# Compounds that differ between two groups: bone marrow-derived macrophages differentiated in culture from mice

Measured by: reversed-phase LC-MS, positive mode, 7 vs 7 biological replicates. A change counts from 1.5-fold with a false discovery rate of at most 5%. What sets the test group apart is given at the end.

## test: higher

| Name | Factor | Replicates agreeing | q |
| --- | --- | --- | --- |
| Spermine | 5.2-fold | 7/7 | 0.001 |
| Kynurenine | 2.8-fold | 7/7 | 0.005 |
| CAR 2:0 | 2.6-fold | 7/7 | 0.0001 |
| CAR 3:0 | 2.5-fold | 7/7 | 0.001 |
| Spermidine | 2.2-fold | 7/7 | 0.0005 |
| Creatine | 2-fold | 7/7 | 0.004 |
| Acetylcholine | 1.9-fold | 7/7 | 0.0006 |
| Guanidoacetic acid | 1.9-fold | 7/7 | 0.007 |

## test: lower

| Name | Factor | Replicates agreeing | q |
| --- | --- | --- | --- |
| Proline | 7.4-fold | 7/7 | 4e-08 |
| Picolinic acid | 3.2-fold | 7/7 | 8e-06 |
| NAD+ | 2.3-fold | 7/7 | 0.005 |
| Tyrosine | 1.7-fold | 7/7 | 0.001 |

The two groups: heat-killed vs live E. coli (6 h), wild type. Wild-type mouse bone marrow-derived macrophages were exposed for 6 hours to 13C-labelled E. coli, either heat-killed or alive, and the two were compared. The bacteria needed thymidine to grow. Whether ingested bacteria are alive shapes how they are degraded and how the macrophage responds.

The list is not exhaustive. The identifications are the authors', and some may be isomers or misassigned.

Proline is about sevenfold lower and picolinic acid about threefold lower with killed bacteria. Spermine, acetylcarnitine, propionylcarnitine and kynurenine are higher. Ingested bacteria can themselves contribute small molecules to the extracts.